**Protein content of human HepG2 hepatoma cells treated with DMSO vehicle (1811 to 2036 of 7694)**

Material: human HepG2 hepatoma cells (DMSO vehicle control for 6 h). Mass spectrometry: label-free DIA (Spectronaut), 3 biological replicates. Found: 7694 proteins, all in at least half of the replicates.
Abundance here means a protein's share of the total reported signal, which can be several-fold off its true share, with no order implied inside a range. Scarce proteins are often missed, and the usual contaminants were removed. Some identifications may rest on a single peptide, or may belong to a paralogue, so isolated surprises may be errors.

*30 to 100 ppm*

| gene | description |
| --- | --- |
| A1CF | APOBEC1 complementation factor |
| ABRAXAS1 | BRCA1-A complex subunit Abraxas 1 |
| ACOT8 | Acyl-coenzyme A thioesterase 8 |
| ADI1 | Acireductone dioxygenase |
| AHCYL1 | S-adenosylhomocysteine hydrolase-like protein 1 |
| AJUBA | LIM domain-containing protein ajuba |
| ALAD | Delta-aminolevulinic acid dehydratase |
| ALDH1L1 | Cytosolic 10-formyltetrahydrofolate dehydrogenase |
| AMPD2 | AMP deaminase 2 |
| AMT | Aminomethyltransferase, mitochondrial |
| ANKRD17 | Ankyrin repeat domain-containing protein 17 |
| ANP32E | Acidic leucine-rich nuclear phosphoprotein 32 family member E |
| ARFGAP1 | ADP-ribosylation factor GTPase-activating protein 1 |
| ARHGEF10L | Rho guanine nucleotide exchange factor 10-like protein |
| ARL2 | ADP-ribosylation factor-like protein 2 |
| ARL8B | ADP-ribosylation factor-like protein 8B |
| ARMT1 | Damage-control phosphatase ARMT1 |
| ARPC1A | Actin-related protein 2/3 complex subunit 1A |
| ATL2 | Atlastin-2 |
| ATP2B1 | Plasma membrane calcium-transporting ATPase 1 |
| ATXN10 | Ataxin-10 |
| AUH | Methylglutaconyl-CoA hydratase, mitochondrial |
| AUP1 | Lipid droplet-regulating VLDL assembly factor AUP1 |
| BDH1 | D-beta-hydroxybutyrate dehydrogenase, mitochondrial |
| BLVRB | Flavin reductase (NADPH) |
| CARM1 | Histone-arginine methyltransferase CARM1 |
| CD46 | Membrane cofactor protein |
| CDC73 | Parafibromin |
| CDK2 | Cyclin-dependent kinase 2 |
| CDK6 | Cyclin-dependent kinase 6 |
| CFDP1 | Craniofacial development protein 1 |
| CHERP | Calcium homeostasis endoplasmic reticulum protein |
| CHMP5 | Charged multivesicular body protein 5 |
| CHMP7 | Charged multivesicular body protein 7 |
| CISD2 | CDGSH iron-sulfur domain-containing protein 2 |
| CMTR1 | Cap-specific mRNA (nucleoside-2'-O-)-methyltransferase 1 |
| CPSF1 | Cleavage and polyadenylation specificity factor subunit 1 |
| CRAT | Carnitine O-acetyltransferase |
| CSK | Tyrosine-protein kinase CSK |
| CUL4B | Cullin-4B |
| DBI | Acyl-CoA-binding protein |
| DDAH2 | Putative hydrolase DDAH2 |
| DDB2 | DNA damage-binding protein 2 |
| DHFR | Dihydrofolate reductase |
| DHRS1 | Dehydrogenase/reductase SDR family member 1 |
| DHX38 | Pre-mRNA-splicing factor ATP-dependent RNA helicase PRP16 |
| DIAPH1 | Protein diaphanous homolog 1 |
| DIS3L2 | DIS3-like exonuclease 2 |
| DLG1 | Disks large homolog 1 |
| DNPH1 | 5-hydroxymethyl-dUMP N-hydrolase |
| DUS3L | tRNA-dihydrouridine(47) synthase [NAD(P)(+)]-like |
| DUSP3 | Dual specificity protein phosphatase 3 |
| DYNLRB1 | Dynein light chain roadblock-type 1 |
| ECPAS | Proteasome adapter and scaffold protein ECM29 |
| EIF2AK2 | Interferon-induced, double-stranded RNA-activated protein kinase |
| EIF2B4 | Translation initiation factor eIF2B subunit delta |
| EIF3M | Eukaryotic translation initiation factor 3 subunit M |
| ENOPH1 | Enolase-phosphatase E1 |
| ETHE1 | Persulfide dioxygenase ETHE1, mitochondrial |
| EXOSC9 | Exosome complex component RRP45 |
| FAF2 | FAS-associated factor 2 |
| FARP1 | FERM, ARHGEF and pleckstrin domain-containing protein 1 |
| FTO | Alpha-ketoglutarate-dependent dioxygenase FTO |
| FUCA1 | Tissue alpha-L-fucosidase |
| GALNT12 | Polypeptide N-acetylgalactosaminyltransferase 12 |
| GHDC | GH3 domain-containing protein |
| GNA11 | Guanine nucleotide-binding protein subunit alpha-11 |
| GNAS | Guanine nucleotide-binding protein G(s) subunit alpha isoforms short |
| GORASP2 | Golgi reassembly-stacking protein 2 |
| GP2 | Pancreatic secretory granule membrane major glycoprotein GP2 |
| GPS1 | COP9 signalosome complex subunit 1 |
| GRB2 | Growth factor receptor-bound protein 2 |
| GSN | Gelsolin |
| GSTK1 | Glutathione S-transferase kappa 1 |
| GSTM2 | Glutathione S-transferase Mu 2 |
| GUF1 | Translation factor GUF1, mitochondrial |
| HEATR1 | HEAT repeat-containing protein 1 |
| HEXIM1 | Protein HEXIM1 |
| HGS | Hepatocyte growth factor-regulated tyrosine kinase substrate |
| HIBCH | 3-hydroxyisobutyryl-CoA hydrolase, mitochondrial |
| HKDC1 | Hexokinase HKDC1 |
| HNRNPLL | Heterogeneous nuclear ribonucleoprotein L-like |
| HPRT1 | Hypoxanthine-guanine phosphoribosyltransferase |
| HSDL1 | Inactive hydroxysteroid dehydrogenase-like protein 1 |
| IBA57 | Iron-sulfur cluster assembly factor IBA57, mitochondrial |
| ILK | Scaffold protein ILK |
| IMPA1 | Inositol monophosphatase 1 |
| ISCU | Iron-sulfur cluster assembly enzyme ISCU |
| ITPA | Inosine triphosphate pyrophosphatase |
| JMJD6 | Bifunctional arginine demethylase and lysyl-hydroxylase JMJD6 |
| LAMB1 | Laminin subunit beta-1 |
| LARS2 | Leucine--tRNA ligase, mitochondrial |
| LEO1 | RNA polymerase-associated protein LEO1 |
| LIG3 | DNA ligase 3 |
| LIMK2 | LIM domain kinase 2 |
| LIPA | Lysosomal acid lipase/cholesteryl ester hydrolase |
| LMF2 | Lipase maturation factor 2 |
| LNPK | Endoplasmic reticulum junction formation protein lunapark |
| LPP | Lipoma-preferred partner |
| LSM12 | Protein LSM12 |
| LUC7L3 | Luc7-like protein 3 |
| MACROD1 | ADP-ribose glycohydrolase MACROD1 |
| MAD2L1 | Mitotic spindle assembly checkpoint protein MAD2A |
| MAGOH | Protein mago nashi homolog |
| MAOA | Amine oxidase [flavin-containing] A |
| MAP2K1 | Dual specificity mitogen-activated protein kinase kinase 1 |
| MAPRE2 | Microtubule-associated protein RP/EB family member 2 |
| MBNL1 | Muscleblind-like protein 1 |
| MIX23 | Protein MIX23 |
| MPC2 | Mitochondrial pyruvate carrier 2 |
| MRPL14 | Large ribosomal subunit protein uL14m |
| MRPL21 | Large ribosomal subunit protein bL21m |
| MRPL24 | Large ribosomal subunit protein uL24m |
| MRPL3 | Large ribosomal subunit protein uL3m |
| MRPL37 | Large ribosomal subunit protein mL37 |
| MRPL39 | Large ribosomal subunit protein mL39 |
| MRPL54 | Large ribosomal subunit protein mL54 |
| MRPL9 | Large ribosomal subunit protein bL9m |
| MRPS10 | Small ribosomal subunit protein uS10m |
| MRPS17 | Small ribosomal subunit protein uS17m |
| MTA3 | Metastasis-associated protein MTA3 |
| MYH11 | Myosin-11 |
| NAA35 | N-alpha-acetyltransferase 35, NatC auxiliary subunit |
| NAE1 | NEDD8-activating enzyme E1 regulatory subunit |
| NAGK | N-acetyl-D-glucosamine kinase |
| NCSTN | Nicastrin |
| NDUFA11 | NADH dehydrogenase [ubiquinone] 1 alpha subcomplex subunit 11 |
| NDUFA12 | NADH dehydrogenase [ubiquinone] 1 alpha subcomplex subunit 12 |
| NDUFA2 | NADH dehydrogenase [ubiquinone] 1 alpha subcomplex subunit 2 |
| NDUFA6 | NADH dehydrogenase [ubiquinone] 1 alpha subcomplex subunit 6 |
| NDUFAF2 | NADH dehydrogenase [ubiquinone] 1 alpha subcomplex assembly factor 2 |
| NDUFB5 | NADH dehydrogenase [ubiquinone] 1 beta subcomplex subunit 5, mitochondrial |
| NFS1 | Cysteine desulfurase |
| NOB1 | RNA-binding protein NOB1 |
| NOL7 | U3 small nucleolar RNA-associated protein NOL7 |
| NUMA1 | Nuclear mitotic apparatus protein 1 |
| NUP153 | Nuclear pore complex protein Nup153 |
| NXF1 | Nuclear RNA export factor 1 |
| OGDH | 2-oxoglutarate dehydrogenase complex component E1 |
| OXA1L | Mitochondrial inner membrane protein OXA1L |
| P4HA2 | Prolyl 4-hydroxylase subunit alpha-2 |
| PAFAH1B1 | Platelet-activating factor acetylhydrolase IB subunit beta |
| PDCD11 | Protein RRP5 homolog |
| PDCD5 | Programmed cell death protein 5 |
| PDE12 | 2',5'-phosphodiesterase 12 |
| PDF | Peptide deformylase, mitochondrial |
| PDXK | Pyridoxal kinase |
| PDZK1 | Na(+)/H(+) exchange regulatory cofactor NHE-RF3 |
| PITPNB | Phosphatidylinositol transfer protein beta isoform |
| PLCG1 | 1-phosphatidylinositol 4,5-bisphosphate phosphodiesterase gamma-1 |
| PLIN2 | Perilipin-2 |
| PNKD | Probable thioesterase PNKD |
| POLDIP2 | Polymerase delta-interacting protein 2 |
| PPA2 | Inorganic pyrophosphatase 2, mitochondrial |
| PPIH | Peptidyl-prolyl cis-trans isomerase H |
| PPP1R12A | Protein phosphatase 1 regulatory subunit 12A |
| PPP2CA | Serine/threonine-protein phosphatase 2A catalytic subunit alpha isoform |
| PPP2R2A | Serine/threonine-protein phosphatase 2A 55 kDa regulatory subunit B alpha isoform |
| PPP2R5C | Serine/threonine-protein phosphatase 2A 56 kDa regulatory subunit gamma isoform |
| PRCP | Lysosomal Pro-X carboxypeptidase |
| PRKACA | cAMP-dependent protein kinase catalytic subunit alpha |
| PRKRA | Interferon-inducible double-stranded RNA-dependent protein kinase activator A |
| PRP4K | Serine/threonine-protein kinase PRP4 homolog |
| PRPF4 | U4/U6 small nuclear ribonucleoprotein Prp4 |
| PUS1 | Pseudouridylate synthase 1 homolog |
| QTRT2 | Queuine tRNA-ribosyltransferase accessory subunit 2 |
| RAB4A | Ras-related protein Rab-4A |
| RAD21 | Double-strand-break repair protein rad21 homolog |
| RAD50 | DNA repair protein RAD50 |
| RALA | Ras-related protein Ral-A |
| RANBP3 | Ran-binding protein 3 |
| RBBP7 | Histone-binding protein RBBP7 |
| RBM10 | RNA-binding protein 10 |
| RBM17 | Splicing factor 45 |
| RBM25 | RNA-binding protein 25 |
| RBM3 | RNA-binding protein 3 |
| RBMS1 | RNA-binding motif, single-stranded-interacting protein 1 |
| REEP5 | Receptor expression-enhancing protein 5 |
| RGN | Regucalcin |
| RO60 | RNA-binding protein RO60 |
| RPA2 | Replication protein A 32 kDa subunit |
| RPA3 | Replication protein A 14 kDa subunit |
| RRP12 | RRP12-like protein |
| RRS1 | Ribosome biogenesis regulatory protein homolog |
| SCAMP4 | Secretory carrier-associated membrane protein 4 |
| SCO1 | Protein SCO1 homolog, mitochondrial |
| SCYL1 | N-terminal kinase-like protein |
| SDC1 | Syndecan-1 |
| SEC62 | Translocation protein SEC62 |
| SEPHS1 | Selenide, water dikinase 1 |
| SKP1 | S-phase kinase-associated protein 1 |
| SLC25A24 | Mitochondrial adenyl nucleotide antiporter SLC25A24 |
| SLC27A4 | Long-chain fatty acid transport protein 4 |
| SMARCC1 | SWI/SNF complex subunit SMARCC1 |
| SMN1 | Survival motor neuron protein |
| SNRPF | Small nuclear ribonucleoprotein F |
| SORT1 | Sortilin |
| SPART | Spartin |
| SQOR | Sulfide:quinone oxidoreductase, mitochondrial |
| SRC | Proto-oncogene tyrosine-protein kinase Src |
| SRP19 | Signal recognition particle 19 kDa protein |
| SRPRA | Signal recognition particle receptor subunit alpha |
| SRRM1 | Serine/arginine repetitive matrix protein 1 |
| TAPBP | Tapasin |
| TARS2 | Threonine--tRNA ligase, mitochondrial |
| TASOR2 | Protein TASOR 2 |
| TBC1D4 | TBC1 domain family member 4 |
| TFB2M | Dimethyladenosine transferase 2, mitochondrial |
| THOC2 | THO complex subunit 2 |
| THOP1 | Thimet oligopeptidase |
| TOMM20 | Mitochondrial import receptor subunit TOM20 homolog |
| TPM4 | Tropomyosin alpha-4 chain |
| TPMT | Thiopurine S-methyltransferase |
| TRMT10C | tRNA methyltransferase 10 homolog C |
| TRMT112 | Multifunctional methyltransferase subunit TRM112-like protein |
| TUBB3 | Tubulin beta-3 chain |
| UAP1 | UDP-N-acetylhexosamine pyrophosphorylase |
| UBXN1 | UBX domain-containing protein 1 |
| UNC45A | Protein unc-45 homolog A |
| UTRN | Utrophin |
| VPS4A | Vacuolar protein sorting-associated protein 4A |
| WDR5 | WD repeat-containing protein 5 |
| YARS2 | Tyrosine--tRNA ligase, mitochondrial |
| YLPM1 | YLP motif-containing protein 1 |
| ZFPL1 | Zinc finger protein-like 1 |
| ZW10 | Centromere/kinetochore protein zw10 homolog |